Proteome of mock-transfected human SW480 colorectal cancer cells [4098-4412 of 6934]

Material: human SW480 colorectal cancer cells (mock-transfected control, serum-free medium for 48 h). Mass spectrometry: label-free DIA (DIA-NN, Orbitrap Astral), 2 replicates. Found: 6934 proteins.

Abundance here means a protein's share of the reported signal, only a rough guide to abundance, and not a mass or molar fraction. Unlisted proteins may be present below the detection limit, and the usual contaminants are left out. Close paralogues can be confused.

4098. ACTR8 [Q9H981] | 22 ppm
4099. YBEY [P58557] | 22 ppm
4100. MAPRE2 [Q15555] | 22 ppm
4101. KIF20A [O95235] | 22 ppm
4102. UBE2G1 [P62253] | 21 ppm
4103. TNFRSF10D [Q9UBN6] | 21 ppm
4104. KIF16B [Q96L93] | 21 ppm
4105. LIMK1 [P53667] | 21 ppm
4106. WDR46 [O15213] | 21 ppm
4107. ARID1B [Q8NFD5] | 21 ppm
4108. NANP [Q8TBE9] | 21 ppm
4109. TMEM192 [Q8IY95] | 21 ppm
4110. DSN1 [Q9H410] | 21 ppm
4111. HIKESHI [Q53FT3] | 21 ppm
4112. SORT1 [Q99523] | 21 ppm
4113. HELQ [Q8TDG4] | 21 ppm
4114. TSR3 [Q9UJK0] | 21 ppm
4115. RPL37 [P61927] | 21 ppm
4116. TLE1 [Q04724] | 21 ppm
4117. SEPHS2 [Q99611] | 21 ppm
4118. TBCE [Q15813] | 21 ppm
4119. EPB41L5 [Q9HCM4] | 21 ppm
4120. MED4 [Q9NPJ6] | 21 ppm
4121. FKBP14 [Q9NWM8] | 21 ppm
4122. SLC37A4 [O43826] | 21 ppm
4123. MAP4K4 [O95819] | 21 ppm
4124. NME6 [O75414] | 21 ppm
4125. NDUFS4 [O43181] | 21 ppm
4126. MCU [Q8NE86] | 21 ppm
4127. RBBP9 [O75884] | 21 ppm
4128. PEX11B [O96011] | 21 ppm
4129. UBE2J1 [Q9Y385] | 21 ppm
4130. MAPKAP1 [Q9BPZ7] | 21 ppm
4131. ASMTL [O95671] | 21 ppm
4132. DPAGT1 [Q9H3H5] | 21 ppm
4133. COMMD1 [Q8N668] | 21 ppm
4134. IPO8 [O15397] | 21 ppm
4135. GUSB [P08236] | 21 ppm
4136. SERPINB8 [P50452] | 21 ppm
4137. DAZAP1 [Q96EP5] | 21 ppm
4138. SERINC1 [Q9NRX5] | 21 ppm
4139. INTS9 [Q9NV88] | 21 ppm
4140. DCTN6 [O00399] | 21 ppm
4141. NISCH [Q9Y2I1] | 21 ppm
4142. TAF6L [Q9Y6J9] | 21 ppm
4143. DAXX [Q9UER7] | 21 ppm
4144. MGAT1 [P26572] | 21 ppm
4145. ZNF346 [Q9UL40] | 21 ppm
4146. PHF8 [Q9UPP1] | 21 ppm
4147. WDR45B [Q5MNZ6] | 21 ppm
4148. VIPAS39 [Q9H9C1] | 21 ppm
4149. ESD [P10768] | 21 ppm
4150. ZFP36L1 [Q07352] | 21 ppm
4151. GEMIN6 [Q8WXD5] | 21 ppm
4152. PXMP2 [Q9NR77] | 21 ppm
4153. LRSAM1 [Q6UWE0] | 21 ppm
4154. ACYP2 [P14621] | 21 ppm
4155. IMPACT [Q9P2X3] | 21 ppm
4156. SLC35A1 [P78382] | 21 ppm
4157. VPS8 [Q8N3P4] | 21 ppm
4158. IFI35 [P80217] | 21 ppm
4159. FBXO22 [Q8NEZ5] | 21 ppm
4160. PAIP2 [Q9BPZ3] | 21 ppm
4161. SENP1 [Q9P0U3] | 21 ppm
4162. UROD [P06132] | 21 ppm
4163. TP53BP1 [Q12888] | 21 ppm
4164. ARAP1 [Q96P48] | 21 ppm
4165. SLC25A29 [Q8N8R3] | 21 ppm
4166. TBCEL [Q5QJ74] | 21 ppm
4167. DFFB [O76075] | 21 ppm
4168. RPS6KA4 [O75676] | 21 ppm
4169. DNAJB12 [Q9NXW2] | 21 ppm
4170. RBIS [Q8N0T1] | 21 ppm
4171. SLC25A25 [Q6KCM7] | 21 ppm
4172. CENPB [P07199] | 21 ppm
4173. DHTKD1 [Q96HY7] | 21 ppm
4174. LARP4B [Q92615] | 21 ppm
4175. SGO2 [Q562F6] | 21 ppm
4176. KCNJ5 [P48544] | 21 ppm
4177. EXD2 [Q9NVH0] | 21 ppm
4178. MAP7D1 [Q3KQU3] | 21 ppm
4179. TMX4 [Q9H1E5] | 21 ppm
4180. IER3IP1 [Q9Y5U9] | 21 ppm
4181. EDEM3 [Q9BZQ6] | 21 ppm
4182. CLSPN [Q9HAW4] | 21 ppm
4183. KHDC4 [Q7Z7F0] | 21 ppm
4184. TNFRSF10A [O00220] | 21 ppm
4185. TMED8 [Q6PL24] | 21 ppm
4186. EXOC6 [Q8TAG9] | 21 ppm
4187. CBX5 [P45973] | 21 ppm
4188. ZHX2 [Q9Y6X8] | 21 ppm
4189. NDE1 [Q9NXR1] | 21 ppm
4190. GPN3 [Q9UHW5] | 21 ppm
4191. LEF1 [Q9UJU2] | 21 ppm
4192. CCDC90B [Q9GZT6] | 21 ppm
4193. LHPP [Q9H008] | 21 ppm
4194. GFM2 [Q969S9] | 21 ppm
4195. MBD2 [Q9UBB5] | 21 ppm
4196. SRSF10 [O75494] | 21 ppm
4197. SNX30 [Q5VWJ9] | 21 ppm
4198. PRAG1 [Q86YV5] | 21 ppm
4199. MAN1A2 [O60476] | 21 ppm
4200. TAF2 [Q6P1X5] | 21 ppm
4201. ITM2B [Q9Y287] | 21 ppm
4202. ALMS1 [Q8TCU4] | 21 ppm
4203. HDDC2 [Q7Z4H3] | 21 ppm
4204. UBAC1 [Q9BSL1] | 21 ppm
4205. KMT2A [Q03164] | 21 ppm
4206. STX12 [Q86Y82] | 21 ppm
4207. HOXB7 [P09629] | 21 ppm
4208. WAC [Q9BTA9] | 21 ppm
4209. GCDH [Q92947] | 21 ppm
4210. APEX2 [Q9UBZ4] | 21 ppm
4211. ZNF830 [Q96NB3] | 20 ppm
4212. DCTPP1 [Q9H773] | 20 ppm
4213. GRB7 [Q14451] | 20 ppm
4214. PIH1D1 [Q9NWS0] | 20 ppm
4215. ISCA1 [Q9BUE6] | 20 ppm
4216. SPC25 [Q9HBM1] | 20 ppm
4217. BLOC1S1 [P78537] | 20 ppm
4218. MST1R [Q04912] | 20 ppm
4219. EZH2 [Q15910] | 20 ppm
4220. PIK3R1 [P27986] | 20 ppm
4221. SEC14L1 [Q92503] | 20 ppm
4222. GNAI3 [P08754] | 20 ppm
4223. SLC25A20 [O43772] | 20 ppm
4224. ARHGAP27 [Q6ZUM4] | 20 ppm
4225. PANK4 [Q9NVE7] | 20 ppm
4226. NUF2 [Q9BZD4] | 20 ppm
4227. RIPOR1 [Q6ZS17] | 20 ppm
4228. NGFR [P08138] | 20 ppm
4229. GOLPH3L [Q9H4A5] | 20 ppm
4230. PDK1 [Q15118] | 20 ppm
4231. ARPIN [Q7Z6K5] | 20 ppm
4232. KIF18B [Q86Y91] | 20 ppm
4233. CTNNA2 [P26232] | 20 ppm
4234. LRRC8A [Q8IWT6] | 20 ppm
4235. ENDOD1 [O94919] | 20 ppm
4236. PDCD4 [Q53EL6] | 20 ppm
4237. MYD88 [Q99836] | 20 ppm
4238. ARMC8 [Q8IUR7] | 20 ppm
4239. SREK1 [Q8WXA9] | 20 ppm
4240. TNFRSF10B [O14763] | 20 ppm
4241. NADSYN1 [Q6IA69] | 20 ppm
4242. SHTN1 [A0MZ66] | 20 ppm
4243. RELCH [Q9P260] | 20 ppm
4244. RRP7A [Q9Y3A4] | 20 ppm
4245. SAMD1 [Q6SPF0] | 20 ppm
4246. TUT7 [Q5VYS8] | 20 ppm
4247. ZNF740 [Q8NDX6] | 20 ppm
4248. KCT2 [Q8NC54] | 20 ppm
4249. IREB2 [P48200] | 20 ppm
4250. RAB32 [Q13637] | 20 ppm
4251. GRPEL2 [Q8TAA5] | 20 ppm
4252. TDP2 [O95551] | 20 ppm
4253. MED12 [Q93074] | 20 ppm
4254. ZNF687 [Q8N1G0] | 20 ppm
4255. EIF2AK4 [Q9P2K8] | 20 ppm
4256. TMEM38B [Q9NVV0] | 20 ppm
4257. NSMCE2 [Q96MF7] | 20 ppm
4258. PATJ [Q8NI35] | 20 ppm
4259. ERF [P50548] | 20 ppm
4260. TBC1D2B [Q9UPU7] | 20 ppm
4261. BPTF [Q12830] | 20 ppm
4262. MRPL35 [Q9NZE8] | 20 ppm
4263. TMEM201 [Q5SNT2] | 20 ppm
4264. TPD52L1 [Q16890] | 20 ppm
4265. CTU2 [Q2VPK5] | 20 ppm
4266. CIAO2A [Q9H5X1] | 20 ppm
4267. SLC25A6 [P12236] | 20 ppm
4268. DHRS3 [O75911] | 20 ppm
4269. AGPAT3 [Q9NRZ7] | 20 ppm
4270. RUNX3 [Q13761] | 20 ppm
4271. CWC25 [Q9NXE8] | 20 ppm
4272. ARRDC1 [Q8N5I2] | 20 ppm
4273. ATG9A [Q7Z3C6] | 20 ppm
4274. IQSEC1 [Q6DN90] | 20 ppm
4275. C4A/C4B [P0C0L4] | 20 ppm
4276. CBX8 [Q9HC52] | 20 ppm
4277. RIOK3 [O14730] | 20 ppm
4278. TAP1 [Q03518] | 20 ppm
4279. HPF1 [Q9NWY4] | 20 ppm
4280. ADISSP [Q9GZN8] | 20 ppm
4281. ESPL1 [Q14674] | 20 ppm
4282. KIAA2013 [Q8IYS2] | 20 ppm
4283. SACS [Q9NZJ4] | 20 ppm
4284. SLC35C1 [Q96A29] | 20 ppm
4285. FBXO7 [Q9Y3I1] | 20 ppm
4286. NKIRAS2 [Q9NYR9] | 20 ppm
4287. RAD54B [Q9Y620] | 20 ppm
4288. XYLB [O75191] | 20 ppm
4289. OTUD5 [Q96G74] | 20 ppm
4290. CDCA7L [Q96GN5] | 20 ppm
4291. NSL1 [Q96IY1] | 20 ppm
4292. NUFIP1 [Q9UHK0] | 20 ppm
4293. TBC1D9B [Q66K14] | 20 ppm
4294. LRRC42 [Q9Y546] | 20 ppm
4295. RPGRIP1L [Q68CZ1] | 20 ppm
4296. KIN [O60870] | 20 ppm
4297. DNAJC1 [Q96KC8] | 20 ppm
4298. VWA8 [A3KMH1] | 20 ppm
4299. GTF2E1 [P29083] | 20 ppm
4300. VRK3 [Q8IV63] | 20 ppm
4301. UXT [Q9UBK9] | 20 ppm, seen in 1 of 2
4302. HABP4 [Q5JVS0] | 20 ppm
4303. PHF3 [Q92576] | 20 ppm
4304. MOSPD2 [Q8NHP6] | 20 ppm
4305. AGPAT1 [Q99943] | 20 ppm
4306. SLC25A33 [Q9BSK2] | 20 ppm
4307. ARHGAP35 [Q9NRY4] | 20 ppm
4308. TGFBRAP1 [Q8WUH2] | 20 ppm
4309. CTU1 [Q7Z7A3] | 20 ppm
4310. ATXN1 [P54253] | 20 ppm
4311. INTS7 [Q9NVH2] | 20 ppm
4312. GTF2E2 [P29084] | 20 ppm
4313. TSPAN13 [O95857] | 20 ppm
4314. C8orf82 [Q6P1X6] | 20 ppm
4315. COQ5 [Q5HYK3] | 20 ppm
4316. POLR3A [O14802] | 20 ppm
4317. USP4 [Q13107] | 20 ppm
4318. ULBP3 [Q9BZM4] | 20 ppm
4319. AGFG2 [O95081] | 20 ppm
4320. TPRG1L [Q5T0D9] | 20 ppm
4321. INPPL1 [O15357] | 20 ppm
4322. FNDC3A [Q9Y2H6] | 19 ppm
4323. NDUFB8 [O95169] | 19 ppm
4324. KANK2 [Q63ZY3] | 19 ppm
4325. ELP6 [Q0PNE2] | 19 ppm
4326. UGGT2 [Q9NYU1] | 19 ppm
4327. MRPS21 [P82921] | 19 ppm
4328. TUT4 [Q5TAX3] | 19 ppm
4329. CENATAC [Q86UT8] | 19 ppm
4330. TMEM165 [Q9HC07] | 19 ppm
4331. SLMAP [Q14BN4] | 19 ppm
4332. RAB43 [Q86YS6] | 19 ppm
4333. ARL5B [Q96KC2] | 19 ppm
4334. GPSM2 [P81274] | 19 ppm
4335. INTS15 [Q96N11] | 19 ppm
4336. BRD8 [Q9H0E9] | 19 ppm
4337. USP48 [Q86UV5] | 19 ppm
4338. POGLUT1 [Q8NBL1] | 19 ppm
4339. MDK [P21741] | 19 ppm
4340. CCDC91 [Q7Z6B0] | 19 ppm
4341. RTN4IP1 [Q8WWV3] | 19 ppm
4342. LSM14A [Q8ND56] | 19 ppm
4343. FOXK2 [Q01167] | 19 ppm
4344. QPCTL [Q9NXS2] | 19 ppm
4345. SKIL [P12757] | 19 ppm
4346. STK32C [Q86UX6] | 19 ppm
4347. MT-ND4 [P03905] | 19 ppm
4348. IFIH1 [Q9BYX4] | 19 ppm
4349. EOGT [Q5NDL2] | 19 ppm
4350. NRP2 [O60462] | 19 ppm
4351. SH3D19 [Q5HYK7] | 19 ppm
4352. RAB8B [Q92930] | 19 ppm
4353. SYNE2 [Q8WXH0] | 19 ppm
4354. NEPRO [Q6NW34] | 19 ppm
4355. SGPP1 [Q9BX95] | 19 ppm
4356. SLC25A40 [Q8TBP6] | 19 ppm
4357. ZZEF1 [O43149] | 19 ppm
4358. POLG2 [Q9UHN1] | 19 ppm
4359. FOXRED2 [Q8IWF2] | 19 ppm
4360. DSCC1 [Q9BVC3] | 19 ppm
4361. CASP2 [P42575] | 19 ppm
4362. MAFG [O15525] | 19 ppm
4363. SCYL2 [Q6P3W7] | 19 ppm
4364. TADA3 [O75528] | 19 ppm
4365. ITPKA [P23677] | 19 ppm
4366. NARF [Q9UHQ1] | 19 ppm
4367. TOM1L2 [Q6ZVM7] | 19 ppm
4368. CUEDC2 [Q9H467] | 19 ppm
4369. LRCH1 [Q9Y2L9] | 19 ppm
4370. AGAP3 [Q96P47] | 19 ppm
4371. LRCH3 [Q96II8] | 19 ppm
4372. HECTD3 [Q5T447] | 19 ppm
4373. HGH1 [Q9BTY7] | 19 ppm
4374. PHKB [Q93100] | 19 ppm
4375. RCN2 [Q14257] | 19 ppm
4376. BLOC1S5 [Q8TDH9] | 19 ppm
4377. SUN2 [Q9UH99] | 19 ppm
4378. METTL14 [Q9HCE5] | 19 ppm
4379. AP1S1 [P61966] | 19 ppm
4380. KCTD3 [Q9Y597] | 19 ppm
4381. LUM [P51884] | 19 ppm
4382. BAZ1A [Q9NRL2] | 19 ppm
4383. CWF19L2 [Q2TBE0] | 19 ppm
4384. KRI1 [Q8N9T8] | 19 ppm
4385. ERBB2 [P04626] | 19 ppm
4386. CYP20A1 [Q6UW02] | 19 ppm
4387. STX16 [O14662] | 19 ppm
4388. TRAPPC13 [A5PLN9] | 19 ppm
4389. DPH1 [Q9BZG8] | 19 ppm
4390. TRIM44 [Q96DX7] | 19 ppm
4391. AP3B2 [Q13367] | 19 ppm
4392. CPSF4 [O95639] | 19 ppm
4393. HDDC3 [Q8N4P3] | 19 ppm
4394. TRIM41 [Q8WV44] | 19 ppm
4395. UEVLD [Q8IX04] | 19 ppm
4396. USP3 [Q9Y6I4] | 19 ppm
4397. TLK1 [Q9UKI8] | 19 ppm
4398. CRLF3 [Q8IUI8] | 19 ppm
4399. ZNF703 [Q9H7S9] | 19 ppm
4400. SLC11A2 [P49281] | 19 ppm
4401. RPTOR [Q8N122] | 19 ppm
4402. SMAD2 [Q15796] | 19 ppm
4403. BRCA1 [P38398] | 19 ppm
4404. SLC25A17 [O43808] | 19 ppm
4405. GATAD2B [Q8WXI9] | 19 ppm
4406. THADA [Q6YHU6] | 19 ppm
4407. UBASH3B [Q8TF42] | 19 ppm
4408. GPT2 [Q8TD30] | 19 ppm
4409. POGK [Q9P215] | 19 ppm
4410. PTAR1 [Q7Z6K3] | 19 ppm
4411. IDI1 [Q13907] | 19 ppm
4412. CHTF18 [Q8WVB6] | 19 ppm